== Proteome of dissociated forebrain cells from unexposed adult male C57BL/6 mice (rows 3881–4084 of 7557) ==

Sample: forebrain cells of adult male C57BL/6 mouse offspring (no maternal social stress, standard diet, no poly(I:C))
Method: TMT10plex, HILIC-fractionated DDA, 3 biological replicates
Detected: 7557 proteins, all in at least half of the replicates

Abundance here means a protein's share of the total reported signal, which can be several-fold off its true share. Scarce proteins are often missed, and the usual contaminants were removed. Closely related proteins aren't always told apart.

Symbol	Protein	Share (ppm)
Phc2	Polyhomeotic-like protein 2	42
Mlycd	Malonyl-CoA decarboxylase, mitochondrial	42
Arl6ip1	ADP-ribosylation factor-like protein 6-interacting protein 1	42
Ergic3	Endoplasmic reticulum-Golgi intermediate compartment protein 3	42
Synj2bp	Synaptojanin-2-binding protein	42
Reep5	Receptor expression-enhancing protein 5	42
Pum2	Pumilio homolog 2	42
Galk2	N-acetylgalactosamine kinase	42
Erlin1	Erlin-1	41
Chgb	Secretogranin-1	41
Sp3	Transcription factor Sp3	41
Armh3	Armadillo-like helical domain-containing protein 3	41
Wasl	Actin nucleation-promoting factor WASL	41
Katnal1	Katanin p60 ATPase-containing subunit A-like 1	41
Arb2a	Cotranscriptional regulator ARB2A	41
Gar1	H/ACA ribonucleoprotein complex subunit 1	41
Casc3	Protein CASC3	41
Foxk1	Forkhead box protein K1	41
Robo4	Roundabout homolog 4	41
Asns	Asparagine synthetase [glutamine-hydrolyzing]	41
Hmbs	Porphobilinogen deaminase	41
Elac2	Zinc phosphodiesterase ELAC protein 2	41
Ints9	Integrator complex subunit 9	41
Lman2l	VIP36-like protein	41
Vtn	Vitronectin	41
Exog	Nuclease EXOG, mitochondrial	41
Retreg3	Reticulophagy regulator 3	41
Ptprg	Receptor-type tyrosine-protein phosphatase gamma	41
Strn4	Striatin-4	41
Cyld	Ubiquitin carboxyl-terminal hydrolase CYLD	41
Ago3	Protein argonaute-3	41
Map4k2	Mitogen-activated protein kinase kinase kinase kinase 2	41
Psmb10	Proteasome subunit beta type-10	41
Ube2j1	Ubiquitin-conjugating enzyme E2 J1	41
Cntnap2	Contactin-associated protein-like 2	41
Fnbp4	Formin-binding protein 4	41
Tmed5	Transmembrane emp24 domain-containing protein 5	41
Galnt16	Polypeptide N-acetylgalactosaminyltransferase 16	41
Drap1	Dr1-associated corepressor	41
Dlg3	Disks large homolog 3	41
Ophn1	Oligophrenin-1	41
Hacl1	2-hydroxyacyl-CoA lyase 1	41
S100a6	Protein S100-A6	41
Sf3b6	Splicing factor 3B subunit 6	41
Mblac2	Acyl-coenzyme A thioesterase MBLAC2	41
Pus10	tRNA pseudouridine synthase Pus10	41
Kpna4	Importin subunit alpha-3	41
Letmd1	LETM1 domain-containing protein 1	41
Ube2v2	Ubiquitin-conjugating enzyme E2 variant 2	41
Cwc22	Pre-mRNA-splicing factor CWC22 homolog	41
Tfeb	Transcription factor EB	41
Nvl	Nuclear valosin-containing protein-like	41
Itm2a	Integral membrane protein 2A	41
Q6PIU9	Uncharacterized protein FLJ45252 homolog	41
Ggt7	Glutathione hydrolase 7	41
Adam23	Disintegrin and metalloproteinase domain-containing protein 23	41
Tgfbrap1	Transforming growth factor-beta receptor-associated protein 1	41
Alg5	Dolichyl-phosphate beta-glucosyltransferase	41
Taf15	TAF15 RNA polymerase II, TATA box binding protein (TBP)-associated factor	41
Mios	GATOR2 complex protein MIOS	41
Eri3	ERI1 exoribonuclease 3	41
Gpr107	Protein GPR107	41
Scaf1	Splicing factor, arginine/serine-rich 19	41
Rufy2	RUN and FYVE domain-containing protein 2	41
Gmds	GDP-mannose 4,6 dehydratase	41
Fam3c	Protein FAM3C	40
Pabpn1	Polyadenylate-binding protein 2	40
Anapc4	Anaphase-promoting complex subunit 4	40
Washc1	WASH complex subunit 1	40
Lclat1	Lysocardiolipin acyltransferase 1	40
Akap7	A-kinase anchor protein 7 isoform gamma	40
Uba7	Ubiquitin-like modifier-activating enzyme 7	40
Cyp51a1	Lanosterol 14-alpha demethylase	40
Rint1	RAD50-interacting protein 1	40
Acad11	Acyl-CoA dehydrogenase family member 11	40
Arap3	Arf-GAP with Rho-GAP domain, ANK repeat and PH domain-containing protein 3	40
Itga5	Integrin alpha-5	40
Ghdc	GH3 domain-containing protein	40
Ankrd17	Ankyrin repeat domain-containing protein 17	40
Ehhadh	Peroxisomal bifunctional enzyme	40
Osbpl11	Oxysterol-binding protein-related protein 11	40
Crybg3	Beta-gamma crystallin domain containing 3	40
Wdr36	WD repeat domain 36	40
Gabbr1	Gamma-aminobutyric acid type B receptor subunit 1	40
Ncf2	Neutrophil cytosol factor 2	40
Map6d1	MAP6 domain-containing protein 1	40
Angel2	Protein angel homolog 2	40
Mif	Macrophage migration inhibitory factor	40
Nptxr	Neuronal pentraxin receptor	40
Tubb2a	Tubulin beta-2A chain	40
Carns1	Carnosine synthase 1	40
Pwp2	Periodic tryptophan protein 2 homolog	40
Pigk	GPI-anchor transamidase	40
Homer1	Homer protein homolog 1	40
Irgm2	Immunity-related GTPase family M protein 2	40
Cc2d1a	Coiled-coil and C2 domain-containing protein 1A	40
Bmpr2	Bone morphogenetic protein receptor type-2	40
Eif2b1	Translation initiation factor eIF2B subunit alpha	40
Med23	Mediator of RNA polymerase II transcription subunit 23	40
Tinagl1	Tubulointerstitial nephritis antigen-like	40
Emc4	ER membrane protein complex subunit 4	40
Morf4l1	Mortality factor 4-like protein 1	40
Slc24a2	Sodium/potassium/calcium exchanger 2	40
Clcn6	H(+)/Cl(-) exchange transporter 6	40
Zfp37	Zinc finger protein 37	40
Hid1	Protein HID1	40
Dpp9	Dipeptidyl peptidase 9	40
Itch	E3 ubiquitin-protein ligase Itchy	40
Crebbp	Histone lysine acetyltransferase CREBBP	40
Casp7	Caspase-7	40
Gnl3	Guanine nucleotide-binding protein-like 3	40
Pithd1	PITH domain-containing protein 1	40
Rapgef3	Rap guanine nucleotide exchange factor 3	40
Rmc1	Regulator of MON1-CCZ1 complex	40
Ube2g1	Ubiquitin-conjugating enzyme E2 G1	40
Ankhd1	Ankyrin repeat and KH domain containing 1	40
Armc6	Armadillo repeat-containing protein 6	40
Gpt2	Alanine aminotransferase 2	40
Ttc12	Tetratricopeptide repeat protein 12	40
Calcoco1	Calcium-binding and coiled-coil domain-containing protein 1	39
Coa3	Cytochrome c oxidase assembly factor 3 homolog, mitochondrial	39
Tbc1d17	TBC1 domain family member 17	39
Kpna6	Importin subunit alpha-7	39
Apbb1ip	Amyloid beta A4 precursor protein-binding family B member 1-interacting protein	39
Fuca1	Tissue alpha-L-fucosidase	39
Ints7	Integrator complex subunit 7	39
Sema7a	Semaphorin-7A	39
Polk	DNA polymerase kappa	39
Dcaf1	DDB1- and CUL4-associated factor 1	39
Copz1	Coatomer subunit zeta-1	39
Saraf	Store-operated calcium entry-associated regulatory factor	39
Mrpl24	Large ribosomal subunit protein uL24m	39
Cygb	Cytoglobin	39
Src	Proto-oncogene tyrosine-protein kinase Src	39
Steep1	STING ER exit protein	39
Hbb-b2	Hemoglobin subunit beta-2	39
Hdac6	Protein deacetylase HDAC6	39
Pogz	Pogo transposable element with ZNF domain	39
Ifi204	Interferon-activable protein 204	39
Comt	Catechol O-methyltransferase	39
Elp3	Elongator complex protein 3	39
Dis3l2	DIS3-like exonuclease 2	39
Scaf8	SR-related and CTD-associated factor 8	39
Plekhf2	Pleckstrin homology domain-containing family F member 2	39
Ccdc25	Coiled-coil domain-containing protein 25	39
Creld1	Protein disulfide isomerase Creld1	39
Kdm5a	Lysine-specific demethylase 5A	39
Sipa1l2	Signal-induced proliferation-associated 1-like protein 2	39
Ralbp1	RalA-binding protein 1	39
Sars2	Serine--tRNA ligase, mitochondrial	39
Urod	Uroporphyrinogen decarboxylase	39
Ctsb	Cathepsin B	39
Il16	Pro-interleukin-16	39
Tbrg4	FAST kinase domain-containing protein 4	39
Rgs3	Regulator of G-protein signaling 3	39
Tns3	Tensin-3	39
Trappc1	Trafficking protein particle complex subunit 1	39
Fars2	Phenylalanine--tRNA ligase, mitochondrial	39
Bcan	Brevican core protein	39
Tars3	Threonine--tRNA ligase 2, cytoplasmic	39
Fli1	Friend leukemia integration 1 transcription factor	39
Polb	DNA polymerase beta	39
Ube2f	NEDD8-conjugating enzyme UBE2F	39
Tmem109	Voltage-gated monoatomic cation channel TMEM109	39
Vti1a	Vesicle transport through interaction with t-SNAREs homolog 1A	39
Dbr1	Lariat debranching enzyme	38
Dcaf7	DDB1- and CUL4-associated factor 7	38
Sptbn4	Spectrin beta chain	38
Taf4	TATA-box binding protein associated factor 4	38
Mpc2	Mitochondrial pyruvate carrier 2	38
Lyrm4	LYR motif-containing protein 4	38
Stx2	Syntaxin-2	38
2900026A02Rik	RIKEN cDNA 2900026A02 gene	38
Snu13	NHP2-like protein 1	38
Cnpy3	Protein canopy homolog 3	38
Wipi2	WD repeat domain phosphoinositide-interacting protein 2	38
Ascc1	Activating signal cointegrator 1 complex subunit 1	38
Uqcc2	Ubiquinol-cytochrome c reductase complex assembly factor 2	38
Fam107b	Protein FAM107B	38
Vps37a	Vacuolar protein sorting-associated protein 37A	38
Gpx7	Glutathione peroxidase 7	38
Btaf1	B-TFIID TATA-box binding protein associated factor 1	38
Exosc5	Exosome complex component RRP46	38
Syt12	Synaptotagmin-12	38
Parl	Presenilin-associated rhomboid-like protein, mitochondrial	38
Gimap4	GTPase IMAP family member 4	38
Tspan14	Tetraspanin-14	38
Ubr3	E3 ubiquitin-protein ligase UBR3	38
Cnot10	CCR4-NOT transcription complex subunit 10	38
Jpt2	Jupiter microtubule associated homolog 2	38
Mmgt1	ER membrane protein complex subunit 5	38
Cbl	E3 ubiquitin-protein ligase CBL	38
Arf5	ADP-ribosylation factor 5	38
Mcpt4	Mast cell protease 4	38
Rad23a	UV excision repair protein RAD23 homolog A	38
Gcat	2-amino-3-ketobutyrate coenzyme A ligase, mitochondrial	38
Tbce	Tubulin-specific chaperone E	38
Cma1	Chymase	38
Dnah2	Dynein axonemal heavy chain 2	38
Ubxn7	UBX domain-containing protein 7	38
Ifi35	Interferon-induced 35 kDa protein homolog	38
Armc1	Armadillo repeat-containing protein 1	38
Hspb8	Heat shock protein beta-8	38
Mns1	Meiosis-specific nuclear structural protein 1	38